# RLK7, Receptor-like protein kinase 7, Arabidopsis thaliana

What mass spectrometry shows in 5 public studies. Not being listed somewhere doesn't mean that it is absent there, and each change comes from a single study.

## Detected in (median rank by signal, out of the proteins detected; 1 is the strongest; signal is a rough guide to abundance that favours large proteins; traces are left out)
seed [rank 3900 of 7800 (1 study)]

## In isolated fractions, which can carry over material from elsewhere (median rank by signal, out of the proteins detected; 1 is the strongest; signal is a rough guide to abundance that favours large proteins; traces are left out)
seed, monosomes [rank 1300 of 6300 (1 study)]
seed, polysomes [rank 1600 of 5300 (1 study)]

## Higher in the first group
Cvi-0 vs Col-0, imbibed seeds, monosomal fraction, in seeds of Arabidopsis thaliana accession Cvi-0 vs seeds of Arabidopsis thaliana accession Col-0: 5.6× (n=3)
Cvi-0 vs Col-0, imbibed seeds, polysomal fraction, in seeds of Arabidopsis thaliana accession Cvi-0 vs seeds of Arabidopsis thaliana accession Col-0: 5.7× (n=3)
snap33-1 mutant vs wild type, in 12-day-old Arabidopsis thaliana seedlings: 4.7× (n=3)

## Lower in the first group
imbibed (48 h) vs after-ripened seeds, monosomal fraction, in seeds of Arabidopsis thaliana accession Col-0: 9.5× (n=3)

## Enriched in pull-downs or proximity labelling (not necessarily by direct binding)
YFP-RH3 pull-down vs untransformed control, Pst DC3000 hrcC- inoculated, in anti-GFP pull-downs from leaves of adult Arabidopsis thaliana plants inoculated with Pseudomonas syringae pv. tomato DC3000 hrcC-: quantified only in RH3 hrcC- (n=3)

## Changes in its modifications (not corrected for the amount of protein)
K905 ubiquitination (K-ε-GG) (F4I2N7): dexamethasone (10 µM, 6 h, VND7 induction) vs mock, in VND7-VP16-GR line, in 10-day-old Arabidopsis thaliana seedlings: 1.9× lower (n=4)